== rps-6 (Small ribosomal subunit protein eS6), Caenorhabditis elegans ==

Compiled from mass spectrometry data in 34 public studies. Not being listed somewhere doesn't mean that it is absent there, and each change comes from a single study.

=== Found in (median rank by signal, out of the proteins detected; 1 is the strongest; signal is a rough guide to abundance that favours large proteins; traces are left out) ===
adult worm [rank 43 of 2100 (1 study)]
gonad [rank 63 of 2500 (1 study)]
whole animal [rank 83 of 4300 (5 studies, 36 to 370)]
whole organism [rank 82 of 3800 (7 studies, 52 to 530)]
whole body [rank 84 of 3300 (8 studies, middle half 68 to 100)]
larva [rank 85 of 3300 (1 study)]
L4 larva [rank 69 of 1700 (1 study)]
young adult [rank 120 of 3000 (4 studies, 22 to 200)]
intestine [rank 120 of 2100 (1 study)]
whole worm [rank 120 of 1400 (1 study)]
germline [rank 92 of 720 (1 study)]
embryo [rank 170 of 1900 (1 study)]
dauer larva [rank 350 of 3100 (1 study)]

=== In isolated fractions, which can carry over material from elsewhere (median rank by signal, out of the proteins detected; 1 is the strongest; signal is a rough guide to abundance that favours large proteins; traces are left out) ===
whole animal, insoluble fraction [rank 55 of 3900 (1 study)]
whole animal, polysomes [rank 55 of 2900 (1 study)]
whole-animal lysate, insoluble fraction [rank 82 of 2700 (1 study)]
whole-animal lysate, soluble fraction [rank 140 of 4000 (1 study)]
larva, soluble fraction [rank 68 of 790 (1 study)]

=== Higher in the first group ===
L3 larvae (exiting dauer) vs dauer larvae — whole daf-2(e1370) mutant Caenorhabditis elegans larvae — 7.6× (n=3)
added Hsp16.2 vs no added chaperone — insoluble fraction of lysate from non-synchronized hsp-17 deletion Caenorhabditis elegans heated at 37 °C — 3.7× (n=4)

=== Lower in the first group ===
adult day 10 vs adult day 1 — single whole adult Caenorhabditis elegans worms — 3.4× (n=10)
adult day 5 vs adult day 1 — single whole adult Caenorhabditis elegans worms — 2.9× (n=11)
day 6 vs day 0, wild type — insoluble protein aggregates from Caenorhabditis elegans — 2.1× (n=3)
added Hsp17 vs no added chaperone — soluble fraction of lysate from non-synchronized hsp-17 deletion Caenorhabditis elegans heated at 37 °C — 1.6× (n=4)
day 5 vs day 1 of adulthood, wild type — whole adult C. elegans worms — 2× (n=4)
day 15 vs day 1 of adulthood, wild type — whole adult C. elegans worms — 4× (n=4)
tif-1A RNAi vs control RNAi at adult day 12 — whole adult Caenorhabditis elegans worms fed E. coli HT115 — 1.7× (n=5)
adult day 12 vs adult day 2, both control RNAi — whole adult Caenorhabditis elegans worms fed E. coli HT115 — 1.9× (n=5)

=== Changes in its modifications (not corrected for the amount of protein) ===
S231 phosphorylation (Q9NEN6): daf-15 knockdown vs control — L1 larvae of Caenorhabditis elegans — 2.6× lower (n=10)